== Uncharacterized protein C216.04c (SPBC216.04c), Schizosaccharomyces pombe ==

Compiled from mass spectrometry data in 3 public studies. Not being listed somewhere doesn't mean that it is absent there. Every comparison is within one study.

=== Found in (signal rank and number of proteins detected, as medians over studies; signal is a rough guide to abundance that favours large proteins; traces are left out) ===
* cultured cells; no. 1800 of 3000 (2 studies, 1500 to 2000)

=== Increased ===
* Schizosaccharomyces pombe whole-cell lysates | phosphate-free medium for 4 h vs before starvation | 1.3x
* Schizosaccharomyces pombe whole-cell lysates | phosphate-free medium for 8 h vs before starvation | 1.7x
* Schizosaccharomyces pombe whole-cell lysates | phosphate-free medium for 12 h vs before starvation | 1.7x
* Schizosaccharomyces pombe whole-cell lysates | phosphate-free medium for 24 h vs before starvation | 1.4x